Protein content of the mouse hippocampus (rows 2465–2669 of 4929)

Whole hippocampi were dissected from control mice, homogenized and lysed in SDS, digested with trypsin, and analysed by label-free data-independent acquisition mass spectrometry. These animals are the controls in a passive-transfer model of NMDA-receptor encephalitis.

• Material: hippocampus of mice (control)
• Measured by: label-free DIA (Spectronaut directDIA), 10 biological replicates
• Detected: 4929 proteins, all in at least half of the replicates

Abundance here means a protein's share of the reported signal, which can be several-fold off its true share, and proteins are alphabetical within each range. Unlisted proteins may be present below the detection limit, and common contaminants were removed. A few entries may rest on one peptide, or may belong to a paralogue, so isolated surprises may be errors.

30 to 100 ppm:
gene	protein_id	description
Abhd16a	Q9Z1Q2	Phosphatidylserine lipase ABHD16A
Abhd6	Q8R2Y0	Monoacylglycerol lipase ABHD6
Acss2	Q9QXG4	Acetyl-coenzyme A synthetase, cytoplasmic
Acy1	Q99JW2	Aminoacylase-1
Adam11	Q9R1V4	Disintegrin and metalloproteinase domain-containing protein 11
Adgrb1	Q3UHD1	Adhesion G protein-coupled receptor B1
Adsl	P54822	Adenylosuccinate lyase
Afdn	Q9QZQ1	Afadin
Afg1l	Q3V384	AFG1-like ATPase
Ago2	Q8CJG0	Protein argonaute-2
Agpat1	O35083	1-acyl-sn-glycerol-3-phosphate acyltransferase alpha
Aldh3b1	Q80VQ0	Aldehyde dehydrogenase family 3 member B1
Anapc4	Q91W96	Anaphase-promoting complex subunit 4
Apbb1	Q9QXJ1	Amyloid beta precursor protein binding family B member 1
Apeh	Q8R146	Acylamino-acid-releasing enzyme
Arhgap21	Q6DFV3	Rho GTPase-activating protein 21
Armt1	A6H630	Damage-control phosphatase ARMT1
Atxn2l	Q7TQH0	Ataxin-2-like protein
Babam1	Q3UI43	BRISC and BRCA1-A complex member 1
Bcas3	Q8CCN5	BCAS3 microtubule associated cell migration factor
Blmh	Q8R016	Bleomycin hydrolase
C1ql3	Q9ESN4	Complement C1q-like protein 3
Cacnb1	Q8R3Z5	Voltage-dependent L-type calcium channel subunit beta-1
Calcoco1	Q8CGU1	Calcium-binding and coiled-coil domain-containing protein 1
Ccdc25	Q78PG9	Coiled-coil domain-containing protein 25
Ccdc92	Q8VDN4	Coiled-coil domain-containing protein 92
Cdc42ep4	Q9JM96	Cdc42 effector protein 4
Cdh10	P70408	Cadherin-10
Cetn2	Q9R1K9	Centrin-2
Chgb	P16014	Secretogranin-1
Clpb	Q60649	Mitochondrial disaggregase
Commd10	Q8JZY2	COMM domain-containing protein 10
Comt	O88587	Catechol O-methyltransferase
Comtd1	Q8BIG7	Catechol O-methyltransferase domain-containing protein 1
Copa	Q8CIE6	Coatomer subunit alpha
Copb2	O55029	Coatomer subunit beta'
Cpne7	Q0VE82	Copine-7
Cpox	P36552	Oxygen-dependent coproporphyrinogen-III oxidase, mitochondrial
Crat	P47934	Carnitine O-acetyltransferase
Cryzl1	Q921W4	Quinone oxidoreductase-like protein 1
Cryzl2	Q3UNZ8	Quinone oxidoreductase-like protein 2
Csnk1g2	Q8BVP5	Casein kinase I isoform gamma-2
Cyth1	Q9QX11	Cytohesin-1
Dctn6	Q9WUB4	Dynactin subunit 6
Dcun1d1	Q9QZ73	DCN1-like protein 1
Desi1	Q9CQT7	Desumoylating isopeptidase 1
Dgke	Q9R1C6	Diacylglycerol kinase epsilon
Dhrs4	Q99LB2	Dehydrogenase/reductase SDR family member 4
Dnajb1	Q9QYJ3	DnaJ homolog subfamily B member 1
Dnajb4	Q9D832	DnaJ homolog subfamily B member 4
Drg1	P32233	Developmentally-regulated GTP-binding protein 1
Dtd2	Q8BHA3	D-aminoacyl-tRNA deacylase 2
Ecsit	Q9QZH6	Evolutionarily conserved signaling intermediate in Toll pathway, mitochondrial
Eif3k	Q9DBZ5	Eukaryotic translation initiation factor 3 subunit K
Eif3l	Q8QZY1	Eukaryotic translation initiation factor 3 subunit L
Eif4a3	Q91VC3	Eukaryotic initiation factor 4A-III
Eif4g3	Q80XI3	Eukaryotic translation initiation factor 4 gamma 3
Elavl2	Q60899	ELAV-like protein 2
Elp2	Q91WG4	Elongator complex protein 2
Emc1	Q8C7X2	ER membrane protein complex subunit 1
Eml2	Q7TNG5	Echinoderm microtubule-associated protein-like 2
Exoc4	O35382	Exocyst complex component 4
F3	P20352	Tissue factor
F8a1	Q00558	40-kDa huntingtin-associated protein
Fam120c	Q8C3F2	Constitutive coactivator of PPAR-gamma-like protein 2
Fam131b	Q3TY60	Protein FAM131B
Fermt2	Q8CIB5	Fermitin family homolog 2
Flrt2	Q8BLU0	Leucine-rich repeat transmembrane protein FLRT2
Fyn	P39688	Tyrosine-protein kinase Fyn
Gcdh	Q60759	Glutaryl-CoA dehydrogenase, mitochondrial
Gfod1	Q3UHD2	Glucose-fructose oxidoreductase domain-containing protein 1
Ghitm	Q91VC9	Growth hormone-inducible transmembrane protein
Gipc1	Q9Z0G0	PDZ domain-containing protein GIPC1
Gmps	Q3THK7	GMP synthase [glutamine-hydrolyzing]
Gspt2	Q149F3	Eukaryotic peptide chain release factor GTP-binding subunit ERF3B
Gss	P51855	Glutathione synthetase
Gucy1b1	O54865	Guanylate cyclase soluble subunit beta-1
Hook3	Q8BUK6	Protein Hook homolog 3
Hsd17b4	P51660	Peroxisomal multifunctional enzyme type 2
Hspa13	Q8BM72	Heat shock 70 kDa protein 13
Ift22	Q9DAI2	Intraflagellar transport protein 22 homolog
Igbp1	Q61249	Immunoglobulin-binding protein 1
Ildr2	B5TVM2	Immunoglobulin-like domain-containing receptor 2
Isca1	Q9D924	Iron-sulfur cluster assembly 1 homolog, mitochondrial
Kcnc2	Q14B80	Voltage-gated potassium channel KCNC2
Kcnma1	Q08460	Calcium-activated potassium channel subunit alpha-1
Kcnn2	P58390	Small conductance calcium-activated potassium channel protein 2
Kpna3	O35344	Importin subunit alpha-4
Lamtor3	O88653	Ragulator complex protein LAMTOR3
Lrrtm1	Q8K377	Leucine-rich repeat transmembrane neuronal protein 1
Lsm14a	Q8K2F8	Protein LSM14 homolog A
Lztfl1	Q9JHQ5	Leucine zipper transcription factor-like protein 1
Macrod2	Q3UYG8	ADP-ribose glycohydrolase MACROD2
Magi2	Q9WVQ1	Membrane-associated guanylate kinase, WW and PDZ domain-containing protein 2
Man2c1	Q91W89	Alpha-mannosidase 2C1
Map1s	Q8C052	Microtubule-associated protein 1S
Map2k6	P70236	Dual specificity mitogen-activated protein kinase kinase 6
Map7d2	A2AG50	MAP7 domain-containing protein 2
Mapk8ip3	Q9ESN9	C-Jun-amino-terminal kinase-interacting protein 3
Mccc1	Q99MR8	Methylcrotonoyl-CoA carboxylase subunit alpha, mitochondrial
Mcrip1	Q3UGS4	Mapk-regulated corepressor-interacting protein 1
Megf9	Q8BH27	Multiple epidermal growth factor-like domains protein 9
Metap2	O08663	Methionine aminopeptidase 2
Mgst1	Q91VS7	Microsomal glutathione S-transferase 1
Mrpl47	Q8K2Y7	Large ribosomal subunit protein uL29m
Mrpl50	Q8VDT9	Large ribosomal subunit protein mL50
Mrps15	Q9DC71	Small ribosomal subunit protein uS15m
Mrps23	Q8VE22	Small ribosomal subunit protein mS23
Mtap	Q9CQ65	S-methyl-5'-thioadenosine phosphorylase
Mthfd1l	Q3V3R1	Monofunctional C1-tetrahydrofolate synthase, mitochondrial
Mtnd4	P03911	NADH-ubiquinone oxidoreductase chain 4
Myo9a	Q8C170	Unconventional myosin-IXa
Naa50	Q6PGB6	N-alpha-acetyltransferase 50
NaN	NaN	
Ncstn	P57716	Nicastrin
Nell2	Q61220	Protein kinase C-binding protein NELL2
Nit1	Q8VDK1	Deaminated glutathione amidase
Nop56	Q9D6Z1	Nucleolar protein 56
Nos1	Q9Z0J4	Nitric oxide synthase 1
Npc2	Q9Z0J0	NPC intracellular cholesterol transporter 2
Nploc4	P60670	Nuclear protein localization protein 4 homolog
Nrbp2	Q91V36	Nuclear receptor-binding protein 2
Osbpl1a	Q91XL9	Oxysterol-binding protein-related protein 1
Osbpl2	Q8BX94	Oxysterol-binding protein-related protein 2
Pcyt2	Q922E4	Ethanolamine-phosphate cytidylyltransferase
Pde10a	Q8CA95	cAMP and cAMP-inhibited cGMP 3',5'-cyclic phosphodiesterase 10A
Pdk2	Q9JK42	[Pyruvate dehydrogenase (acetyl-transferring)] kinase isozyme 2, mitochondrial
Pgm3	Q9CYR6	Phosphoacetylglucosamine mutase
Phactr3	Q8BYK5	Phosphatase and actin regulator 3
Pip4p1	Q3TWL2	Type 1 phosphatidylinositol 4,5-bisphosphate 4-phosphatase
Plbd2	Q3TCN2	Putative phospholipase B-like 2
Plin3	Q9DBG5	Perilipin-3
Plxna1	P70206	Plexin-A1
Plxnb1	Q8CJH3	Plexin-B1
Pnpla8	Q8K1N1	Calcium-independent phospholipase A2-gamma
Podxl2	Q8CAE9	Podocalyxin-like protein 2
Ppp1r12c	Q3UMT1	Protein phosphatase 1 regulatory subunit 12C
Ppp1r14b	Q62084	Protein phosphatase 1 regulatory subunit 14B
Ppp6r3	Q922D4	Serine/threonine-protein phosphatase 6 regulatory subunit 3
Prickle2	Q80Y24	Prickle-like protein 2
Prmt1	Q9JIF0	Protein arginine N-methyltransferase 1
Prodh	Q9WU79	Proline dehydrogenase 1, mitochondrial
Prpsap1	Q9D0M1	Phosphoribosyl pyrophosphate synthase-associated protein 1
Pzp	Q61838	Pregnancy zone protein
Rab24	P35290	Ras-related protein Rab-24
Rab3ip	Q68EF0	Rab-3A-interacting protein
Rap1gap2	Q5SVL6	Rap1 GTPase-activating protein 2
Rbm17	Q8JZX4	Splicing factor 45
Rbx1	P62878	E3 ubiquitin-protein ligase RBX1
Rcan1	Q9JHG6	Calcipressin-1
Rdx	P26043	Radixin
Rhot2	Q8JZN7	Mitochondrial Rho GTPase 2
Rnf14	Q9JI90	E3 ubiquitin-protein ligase RNF14
Rnh1	Q91VI7	Ribonuclease inhibitor
Rnmt	Q9D0L8	mRNA cap guanine-N(7) methyltransferase
Romo1	P60603	Reactive oxygen species modulator 1
Rragc	Q99K70	Ras-related GTP-binding protein C
Rufy2	Q8R4C2	RUN and FYVE domain-containing protein 2
Rwdd1	Q9CQK7	RWD domain-containing protein 1
Sbds	P70122	Ribosome maturation protein SBDS
Scfd1	Q8BRF7	Sec1 family domain-containing protein 1
Scn1b	P97952	Sodium channel regulatory subunit beta-1
Sestd1	Q80UK0	SEC14 domain and spectrin repeat-containing protein 1
Sez6l	Q6P1D5	Seizure 6-like protein
Shtn1	Q8K2Q9	Shootin-1
Sipa1l1	Q8C0T5	Signal-induced proliferation-associated 1-like protein 1
Snap23	O09044	Synaptosomal-associated protein 23
Snrnp40	Q6PE01	U5 small nuclear ribonucleoprotein 40 kDa protein
Snx17	Q8BVL3	Sorting nexin-17
Sorbs1	Q62417	Sorbin and SH3 domain-containing protein 1
Spock2	Q9ER58	Testican-2
Spryd4	Q91WK1	SPRY domain-containing protein 4
Srp9	P49962	Signal recognition particle 9 kDa protein
Srpk2	O54781	SRSF protein kinase 2
Stmn3	O70166	Stathmin-3
Stxbp3	Q60770	Syntaxin-binding protein 3
Tamm41	Q3TUH1	Phosphatidate cytidylyltransferase, mitochondrial
Taok1	Q5F2E8	Serine/threonine-protein kinase TAO1
Thtpa	Q8JZL3	Thiamine-triphosphatase
Tmcc1	Q69ZZ6	Transmembrane and coiled-coil domains protein 1
Tmed2	Q9R0Q3	Transmembrane emp24 domain-containing protein 2
Tmem106b	Q80X71	Transmembrane protein 106B
Tmpo	Q61029	Lamina-associated polypeptide 2, isoforms beta/delta/epsilon/gamma
Tnpo1	Q8BFY9	Transportin-1
Tomm40l	Q9CZR3	Mitochondrial import receptor subunit TOM40B
Tsn	Q62348	Translin
Ttc19	Q8CC21	Tetratricopeptide repeat protein 19, mitochondrial
Ttc9b	Q9D6E4	Tetratricopeptide repeat protein 9B
Ttc9c	Q810A3	Tetratricopeptide repeat protein 9C
Tusc3	Q8BTV1	Dolichyl-diphosphooligosaccharide--protein glycosyltransferase subunit TUSC3
Txndc9	Q9CQ79	Thioredoxin domain-containing protein 9
Ubash3b	Q8BGG7	Ubiquitin-associated and SH3 domain-containing protein B
Ube2j1	Q9JJZ4	Ubiquitin-conjugating enzyme E2 J1
Ubtd2/Ubtd1	Q6PGH0	Ubiquitin domain-containing protein 2
Unc13a	Q4KUS2	Protein unc-13 homolog A
Usp15	Q8R5H1	Ubiquitin carboxyl-terminal hydrolase 15
Usp9x	P70398	Ubiquitin carboxyl-terminal hydrolase 9X
Vars2	Q3U2A8	Valine--tRNA ligase, mitochondrial
Vps53	Q8CCB4	Vacuolar protein sorting-associated protein 53 homolog
Wasf2	Q8BH43	Actin-binding protein WASF2
Washc1	Q8VDD8	WASH complex subunit 1
Wdr48	Q8BH57	WD repeat-containing protein 48
Wdr77	Q99J09	Methylosome protein WDR77
Wrnip1	Q91XU0	ATPase WRNIP1
Zfand2b	Q91X58	AN1-type zinc finger protein 2B